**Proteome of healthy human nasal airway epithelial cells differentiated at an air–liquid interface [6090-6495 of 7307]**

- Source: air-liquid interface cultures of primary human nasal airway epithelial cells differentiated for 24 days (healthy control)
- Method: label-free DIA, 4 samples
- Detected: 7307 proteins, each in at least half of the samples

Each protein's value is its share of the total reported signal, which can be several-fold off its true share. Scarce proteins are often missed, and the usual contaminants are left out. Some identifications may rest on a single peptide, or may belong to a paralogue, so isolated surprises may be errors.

NSD3 [Q9BZ95]: 8.5 ppm; CCNT1 [O60563]: 8.5 ppm; LRATD1 [Q96KN4]: 8.5 ppm; HEMK2 [Q9Y5N5]: 8.4 ppm; GANC [Q8TET4]: 8.4 ppm; CASTOR1 [Q8WTX7]: 8.4 ppm; MED24 [O75448]: 8.4 ppm; NMNAT3 [Q96T66]: 8.4 ppm; OSBPL11 [Q9BXB4]: 8.4 ppm; FSTL1 [Q12841]: 8.4 ppm; KIAA2012 [Q0VF49]: 8.4 ppm; STK38L [Q9Y2H1]: 8.4 ppm; NSMCE4A [Q9NXX6]: 8.4 ppm; PLEKHM1 [Q9Y4G2]: 8.4 ppm; FNBP4 [Q8N3X1]: 8.4 ppm; KDM1B [Q8NB78]: 8.4 ppm; CNOT7 [Q9UIV1]: 8.4 ppm; BORCS8 [Q96FH0]: 8.4 ppm; TRMT10A [Q8TBZ6]: 8.4 ppm; CAMSAP2 [Q08AD1]: 8.4 ppm; DAXX [Q9UER7]: 8.4 ppm.
ATP13A2 [Q9NQ11]: 8.4 ppm; METTL1 [Q9UBP6]: 8.4 ppm; TCN1 [P20061]: 8.3 ppm; VIRMA [Q69YN4]: 8.3 ppm; TAOK1 [Q7L7X3]: 8.3 ppm; KNDC1 [Q76NI1]: 8.3 ppm; GPS2 [Q13227]: 8.3 ppm; LONP2 [Q86WA8]: 8.3 ppm; ATXN1 [P54253]: 8.3 ppm; EMSY [Q7Z589]: 8.3 ppm; ICMT [O60725]: 8.3 ppm; TOR1A [O14656]: 8.3 ppm; STEAP1 [Q9UHE8]: 8.3 ppm; NUP42 [O15504]: 8.3 ppm; TLK2 [Q86UE8]: 8.3 ppm; EFCAB10 [A6NFE3]: 8.2 ppm; SLC25A15 [Q9Y619]: 8.2 ppm; KIF9 [Q9HAQ2]: 8.2 ppm; KNOP1 [Q1ED39]: 8.2 ppm; RBL2 [Q08999]: 8.2 ppm; TMEM104 [Q8NE00]: 8.2 ppm.
SULT1B1 [O43704]: 8.2 ppm; DDX20 [Q9UHI6]: 8.2 ppm; RAB8B [Q92930]: 8.2 ppm; LIG1 [P18858]: 8.2 ppm; GET1 [O00258]: 8.2 ppm; GNB4 [Q9HAV0]: 8.2 ppm; CFAP263 [Q9H0I3]: 8.2 ppm; TCTE1 [Q5JU00]: 8.2 ppm; ARHGAP10 [A1A4S6]: 8.2 ppm; HYCC2 [Q8IXS8]: 8.2 ppm; CCDC57 [Q2TAC2]: 8.2 ppm; DUS1L [Q6P1R4]: 8.2 ppm; ANO9 [A1A5B4]: 8.2 ppm; UBR2 [Q8IWV8]: 8.2 ppm; WDR74 [Q6RFH5]: 8.1 ppm; ATE1 [O95260]: 8.1 ppm; RBM34 [P42696]: 8.1 ppm; SDAD1 [Q9NVU7]: 8.1 ppm; HOMER2 [Q9NSB8]: 8.1 ppm; CEP162 [Q5TB80]: 8.1 ppm; TMEM45B [Q96B21]: 8.1 ppm.
RAB20 [Q9NX57]: 8.1 ppm; GLCE [O94923]: 8.1 ppm; NOP53 [Q9NZM5]: 8.1 ppm; MORF4L1 [Q9UBU8]: 8.1 ppm; FAM241A [Q8N8J7]: 8.1 ppm; UVSSA [Q2YD98]: 8.1 ppm; OGFRL1 [Q5TC84]: 8 ppm; C6orf118 [Q5T5N4]: 8 ppm; TRIM11 [Q96F44]: 8 ppm; FADD [Q13158]: 8 ppm; PIP4K2B [P78356]: 8 ppm; KXD1 [Q9BQD3]: 8 ppm; SLC12A9 [Q9BXP2]: 8 ppm; PSTPIP2 [Q9H939]: 8 ppm; CBX8 [Q9HC52]: 8 ppm; SH3BP2 [P78314]: 8 ppm; FNDC3B [Q53EP0]: 8 ppm; C6orf120 [Q7Z4R8]: 8 ppm; GTF2H1 [P32780]: 8 ppm; EXOSC5 [Q9NQT4]: 8 ppm; WDR24 [Q96S15]: 8 ppm.
RFX5 [P48382]: 8 ppm; DPP8 [Q6V1X1]: 8 ppm; RIOK1 [Q9BRS2]: 7.9 ppm; QKI [Q96PU8]: 7.9 ppm; MPHOSPH6 [Q99547]: 7.9 ppm; TMEM181 [Q9P2C4]: 7.9 ppm; PRPF40B [Q6NWY9]: 7.9 ppm; ABCC3 [O15438]: 7.9 ppm; ZNF428 [Q96B54]: 7.9 ppm; AVEN [Q9NQS1]: 7.9 ppm; IRAK3 [Q9Y616]: 7.9 ppm; INO80 [Q9ULG1]: 7.9 ppm; GCAT [O75600]: 7.9 ppm; COA7 [Q96BR5]: 7.9 ppm; BBX [Q8WY36]: 7.9 ppm; NT5C3B [Q969T7]: 7.9 ppm; CEP76 [Q8TAP6]: 7.9 ppm; BRD7 [Q9NPI1]: 7.9 ppm; SP110 [Q9HB58]: 7.9 ppm; ERBB3 [P21860]: 7.9 ppm; ARAP3 [Q8WWN8]: 7.9 ppm.
CXCL17 [Q6UXB2]: 7.9 ppm; USP25 [Q9UHP3]: 7.9 ppm; ATP11B [Q9Y2G3]: 7.9 ppm; APOBEC3A [P31941]: 7.9 ppm; PCNT [O95613]: 7.8 ppm; PHLPP1 [O60346]: 7.8 ppm; ULK4 [Q96C45]: 7.8 ppm; LMBRD1 [Q9NUN5]: 7.8 ppm; TSPYL1 [Q9H0U9]: 7.8 ppm; DPH5 [Q9H2P9]: 7.8 ppm; ACSL5 [Q9ULC5]: 7.8 ppm; CDK8 [P49336]: 7.8 ppm; MORN3 [Q6PF18]: 7.8 ppm; NOL11 [Q9H8H0]: 7.8 ppm; ZFYVE1 [Q9HBF4]: 7.8 ppm; REXO4 [Q9GZR2]: 7.8 ppm; RNF2 [Q99496]: 7.8 ppm; PIK3C2B [O00750]: 7.8 ppm; TADA3 [O75528]: 7.8 ppm; BCL9 [O00512]: 7.8 ppm; GNAO1 [P09471]: 7.8 ppm.
YPEL5 [P62699]: 7.8 ppm; GGT7 [Q9UJ14]: 7.8 ppm; UBE2G1 [P62253]: 7.8 ppm; NMT2 [O60551]: 7.8 ppm; SULF2 [Q8IWU5]: 7.8 ppm; SPZ1 [Q9BXG8]: 7.8 ppm; NDUFAF7 [Q7L592]: 7.8 ppm; FPGT [O14772]: 7.8 ppm; DAAM1 [Q9Y4D1]: 7.8 ppm; ASAP3 [Q8TDY4]: 7.8 ppm; GRHL1 [Q9NZI5]: 7.7 ppm; NAB2 [Q15742]: 7.7 ppm; SLC25A16 [P16260]: 7.7 ppm; GLE1 [Q53GS7]: 7.7 ppm; TEAD3 [Q99594]: 7.7 ppm; VAMP2 [P63027]: 7.7 ppm; PNISR [Q8TF01]: 7.7 ppm; DCP1A [Q9NPI6]: 7.7 ppm; TP53BP2 [Q13625]: 7.7 ppm; PHYH [O14832]: 7.7 ppm; TUSC2 [O75896]: 7.7 ppm.
SLC11A2 [P49281]: 7.7 ppm; CBY1 [Q9Y3M2]: 7.6 ppm; ABHD17A [Q96GS6]: 7.6 ppm; CLDN10 [P78369]: 7.6 ppm; SYT6 [Q5T7P8]: 7.6 ppm; ATP7B [P35670]: 7.6 ppm; NEK4 [P51957]: 7.6 ppm; ACOT6 [Q3I5F7]: 7.6 ppm; FOLH1/FOLH1B [Q04609]: 7.6 ppm; ASB9 [Q96DX5]: 7.6 ppm; HCAR2 [Q8TDS4]: 7.6 ppm; TNS4 [Q8IZW8]: 7.6 ppm; RAB28 [P51157]: 7.6 ppm; SEC14L1 [Q92503]: 7.6 ppm; OFD1 [O75665]: 7.6 ppm; CLCA1 [A8K7I4]: 7.6 ppm; FAM241B [Q96D05]: 7.6 ppm; PJA2 [O43164]: 7.5 ppm; DNAJC21 [Q5F1R6]: 7.5 ppm; MARS2 [Q96GW9]: 7.5 ppm; L1RE1 [Q9UN81]: 7.5 ppm.
C1orf198 [Q9H425]: 7.5 ppm; CLGN [O14967]: 7.5 ppm; SRBD1 [Q8N5C6]: 7.5 ppm; SYNPO [Q8N3V7]: 7.5 ppm; MED28 [Q9H204]: 7.5 ppm; CARMIL3 [Q8ND23]: 7.5 ppm; EHF [Q9NZC4]: 7.5 ppm; SLC25A25 [Q6KCM7]: 7.5 ppm; COL12A1 [Q99715]: 7.5 ppm; ZNF594 [Q96JF6]: 7.5 ppm; MAK [P20794]: 7.5 ppm; FOXK2 [Q01167]: 7.4 ppm; PFKFB3 [Q16875]: 7.4 ppm; SLC39A7 [Q92504]: 7.4 ppm; CCDC187 [A0A096LP49]: 7.4 ppm; CDH6 [P55285]: 7.4 ppm; MVB12B [Q9H7P6]: 7.4 ppm; SCAPER [Q9BY12]: 7.4 ppm; FAM210A [Q96ND0]: 7.4 ppm; SLC35E1 [Q96K37]: 7.4 ppm; CRB3 [Q9BUF7]: 7.4 ppm.
APBA3 [O96018]: 7.4 ppm; BAZ1A [Q9NRL2]: 7.4 ppm; AATF [Q9NY61]: 7.4 ppm; TTC39A [Q5SRH9]: 7.4 ppm; ZDHHC18 [Q9NUE0]: 7.4 ppm; USP43 [Q70EL4]: 7.4 ppm; RAB31 [Q13636]: 7.4 ppm; PRKCH [P24723]: 7.4 ppm; SLC30A6 [Q6NXT4]: 7.4 ppm; TDP2 [O95551]: 7.4 ppm; CBX4 [O00257]: 7.4 ppm; GGA2 [Q9UJY4]: 7.4 ppm; COX14 [Q96I36]: 7.3 ppm; USP46 [P62068]: 7.3 ppm; ADCK1 [Q86TW2]: 7.3 ppm; GABARAPL2 [P60520]: 7.3 ppm; TAF5 [Q15542]: 7.3 ppm; PARD3B [Q8TEW8]: 7.3 ppm; PTCD1 [O75127]: 7.3 ppm; RIMOC1 [A6NDU8]: 7.3 ppm; PNPLA4 [P41247]: 7.3 ppm.
ZDHHC4 [Q9NPG8]: 7.3 ppm; ZMYM3 [Q14202]: 7.3 ppm; CCDC157 [Q569K6]: 7.3 ppm; RNF13 [O43567]: 7.3 ppm; MNAT1 [P51948]: 7.3 ppm; PHKA1 [P46020]: 7.2 ppm; DNAAF19 [Q8IW40]: 7.2 ppm; MOB3A [Q96BX8]: 7.2 ppm; METTL5 [Q9NRN9]: 7.2 ppm; TMED8 [Q6PL24]: 7.2 ppm; APOL1 [O14791]: 7.2 ppm; RNASEH2B [Q5TBB1]: 7.2 ppm; STARD5 [Q9NSY2]: 7.2 ppm; SNCA [P37840]: 7.2 ppm; TAF5L [O75529]: 7.2 ppm; NCOA2 [Q15596]: 7.2 ppm; JOSD2 [Q8TAC2]: 7.2 ppm; C6orf89 [Q6UWU4]: 7.2 ppm; MTHFR [P42898]: 7.2 ppm; IGSF8 [Q969P0]: 7.2 ppm; JUND [P17535]: 7.2 ppm.
CETN3 [O15182]: 7.2 ppm; KLHL22 [Q53GT1]: 7.2 ppm; CAPS2 [Q9BXY5]: 7.1 ppm; RAB7B [Q96AH8]: 7.1 ppm; TMEM9B [Q9NQ34]: 7.1 ppm; HMG20A [Q9NP66]: 7.1 ppm; RANBP6 [O60518]: 7.1 ppm; PALS2 [Q9NZW5]: 7.1 ppm; IGSF9 [Q9P2J2]: 7.1 ppm; WDTC1 [Q8N5D0]: 7.1 ppm; ZDHHC7 [Q9NXF8]: 7.1 ppm; CNPY3 [Q9BT09]: 7.1 ppm; STON2 [Q8WXE9]: 7.1 ppm; NOB1 [Q9ULX3]: 7.1 ppm; TERF2 [Q15554]: 7.1 ppm; HERC2 [O95714]: 7.1 ppm; VAMP4 [O75379]: 7 ppm; PLCG1 [P19174]: 7 ppm; RPL22L1 [Q6P5R6]: 7 ppm; PITX1 [P78337]: 7 ppm; STX2 [P32856]: 7 ppm.
CNOT11 [Q9UKZ1]: 7 ppm; GMIP [Q9P107]: 7 ppm; MED8 [Q96G25]: 7 ppm; ZHX2 [Q9Y6X8]: 7 ppm; TRAPPC14 [Q8WVR3]: 7 ppm; APH1B [Q8WW43]: 7 ppm; PRKAR2B [P31323]: 7 ppm; SQLE [Q14534]: 7 ppm; C1orf52 [Q8N6N3]: 7 ppm; PHYKPL [Q8IUZ5]: 7 ppm; MEAF6 [Q9HAF1]: 7 ppm; VRK3 [Q8IV63]: 7 ppm; RPUSD4 [Q96CM3]: 7 ppm; KRTCAP2 [Q8N6L1]: 7 ppm; DUSP22 [Q9NRW4]: 7 ppm; TXNDC15 [Q96J42]: 6.9 ppm; SH3BP5L [Q7L8J4]: 6.9 ppm; LAMTOR2 [Q9Y2Q5]: 6.9 ppm; ATF7 [P17544]: 6.9 ppm; MAP2K7 [O14733]: 6.9 ppm; ARSD [P51689]: 6.9 ppm.
SFXN5 [Q8TD22]: 6.9 ppm; FLVCR1 [Q9Y5Y0]: 6.9 ppm; BMI1 [P35226]: 6.9 ppm; ZFP3 [Q96NJ6]: 6.9 ppm; MYL6B [P14649]: 6.9 ppm; COMMD8 [Q9NX08]: 6.9 ppm; FAR1 [Q8WVX9]: 6.9 ppm; NRBP2 [Q9NSY0]: 6.9 ppm; TBCK [Q8TEA7]: 6.9 ppm; TNIP2 [Q8NFZ5]: 6.9 ppm; CEBPB [P17676]: 6.9 ppm; CNST [Q6PJW8]: 6.9 ppm; NADK [O95544]: 6.9 ppm; GPRC5B [Q9NZH0]: 6.9 ppm; RPL7L1 [Q6DKI1]: 6.8 ppm; CRTC1 [Q6UUV9]: 6.8 ppm; SMAD1 [Q15797]: 6.8 ppm; STMN2 [Q93045]: 6.8 ppm; RNF39 [Q9H2S5]: 6.8 ppm; NOL7 [Q9UMY1]: 6.8 ppm; UBP1 [Q9NZI7]: 6.8 ppm.
LRRC14 [Q15048]: 6.8 ppm; GALNT14 [Q96FL9]: 6.8 ppm; ARHGAP26 [Q9UNA1]: 6.8 ppm; DLEC1 [Q9Y238]: 6.8 ppm; SHARPIN [Q9H0F6]: 6.8 ppm; NPHP4 [O75161]: 6.8 ppm; NPRL3 [Q12980]: 6.8 ppm; TNK1 [Q13470]: 6.8 ppm; HLA-DPA1 [P20036]: 6.8 ppm; COMMD10 [Q9Y6G5]: 6.8 ppm; PCTP [Q9UKL6]: 6.8 ppm; EVA1A [Q9H8M9]: 6.8 ppm; NFKBIE [O00221]: 6.8 ppm; NHS [Q6T4R5]: 6.8 ppm; ZNF512B [Q96KM6]: 6.7 ppm; SNX11 [Q9Y5W9]: 6.7 ppm; DNLZ [Q5SXM8]: 6.7 ppm; NCALD [P61601]: 6.7 ppm; IFI44 [Q8TCB0]: 6.7 ppm; LPIN1 [Q14693]: 6.7 ppm; MTMR14 [Q8NCE2]: 6.7 ppm.
ABL1 [P00519]: 6.7 ppm; SAT2 [Q96F10]: 6.7 ppm; PSEN2 [P49810]: 6.7 ppm; SLC25A28 [Q96A46]: 6.7 ppm; RFC1 [P35251]: 6.7 ppm; IRF3 [Q14653]: 6.7 ppm; SYT7 [O43581]: 6.6 ppm; PCDHA9 [Q9Y5H5]: 6.6 ppm; TJAP1 [Q5JTD0]: 6.6 ppm; KATNAL2 [Q8IYT4]: 6.6 ppm; ATXN1L [P0C7T5]: 6.6 ppm; CCM2 [Q9BSQ5]: 6.6 ppm; RBM4B [Q9BQ04]: 6.6 ppm; PABIR1 [Q96E09]: 6.6 ppm; CEP104 [O60308]: 6.6 ppm; ERCC3 [P19447]: 6.6 ppm; PHF21A [Q96BD5]: 6.6 ppm; RFTN1 [Q14699]: 6.6 ppm; IL33 [O95760]: 6.6 ppm; CHD2 [O14647]: 6.6 ppm; TNS3 [Q68CZ2]: 6.6 ppm.
MBD3 [O95983]: 6.6 ppm; ZER1 [Q7Z7L7]: 6.6 ppm; PAM [P19021]: 6.6 ppm; NOP9 [Q86U38]: 6.6 ppm; VKORC1L1 [Q8N0U8]: 6.6 ppm; SOAT1 [P35610]: 6.6 ppm; STK11 [Q15831]: 6.6 ppm; BAZ2A [Q9UIF9]: 6.6 ppm; SAMD12 [Q8N8I0]: 6.6 ppm; TRAPPC6A [O75865]: 6.6 ppm; CFAP43 [Q8NDM7]: 6.6 ppm; OSTM1 [Q86WC4]: 6.6 ppm; WDR90 [Q96KV7]: 6.5 ppm; TTC3 [P53804]: 6.5 ppm; CERS4 [Q9HA82]: 6.5 ppm; WEE1 [P30291]: 6.5 ppm; RIOK3 [O14730]: 6.5 ppm; ASXL2 [Q76L83]: 6.5 ppm; BIRC2 [Q13490]: 6.5 ppm; STX11 [O75558]: 6.5 ppm; PIAS1 [O75925]: 6.5 ppm.
NMD3 [Q96D46]: 6.5 ppm; MTO1 [Q9Y2Z2]: 6.5 ppm; DCAF6 [Q58WW2]: 6.5 ppm; MYO19 [Q96H55]: 6.5 ppm; FBXL20 [Q96IG2]: 6.5 ppm; PSMG4 [Q5JS54]: 6.5 ppm; C22orf15 [Q8WYQ4]: 6.5 ppm; CMPK2 [Q5EBM0]: 6.4 ppm; LGALSL [Q3ZCW2]: 6.4 ppm; DNAH2 [Q9P225]: 6.4 ppm; GBA2 [Q9HCG7]: 6.4 ppm; SELENOK [Q9Y6D0]: 6.4 ppm; SLC1A1 [P43005]: 6.4 ppm; FCHSD1 [Q86WN1]: 6.4 ppm; GNPTAB [Q3T906]: 6.4 ppm; WLS [Q5T9L3]: 6.4 ppm; ARFRP1 [Q13795]: 6.4 ppm; TEX9 [Q8N6V9]: 6.4 ppm; RBPJ [Q06330]: 6.4 ppm; RAC3 [P60763]: 6.4 ppm; LZTS3 [O60299]: 6.4 ppm.
ST3GAL4 [Q11206]: 6.4 ppm; RCL1 [Q9Y2P8]: 6.4 ppm; MEX3D [Q86XN8]: 6.4 ppm; SMPD1 [P17405]: 6.4 ppm; TTC17 [Q96AE7]: 6.4 ppm; SETD2 [Q9BYW2]: 6.4 ppm; CTU1 [Q7Z7A3]: 6.4 ppm; ZNF217 [O75362]: 6.4 ppm; CWC27 [Q6UX04]: 6.4 ppm; CAAP1 [Q9H8G2]: 6.4 ppm; SMPDL3A [Q92484]: 6.4 ppm; TMA16 [Q96EY4]: 6.4 ppm; SERAC1 [Q96JX3]: 6.4 ppm; NF2 [P35240]: 6.4 ppm; ESS2 [Q96DF8]: 6.3 ppm; FAM20A [Q96MK3]: 6.3 ppm; TBC1D30 [Q9Y2I9]: 6.3 ppm; KDM6A [O15550]: 6.3 ppm; AP4E1 [Q9UPM8]: 6.3 ppm; ACTR5 [Q9H9F9]: 6.3 ppm; ZNF800 [Q2TB10]: 6.3 ppm.
TYSND1 [Q2T9J0]: 6.3 ppm; TNFRSF21 [O75509]: 6.3 ppm; FNBP1 [Q96RU3]: 6.3 ppm; MED29 [Q9NX70]: 6.3 ppm; EIF2D [P41214]: 6.3 ppm; SLC2A8 [Q9NY64]: 6.3 ppm; TNFRSF6B [O95407]: 6.3 ppm.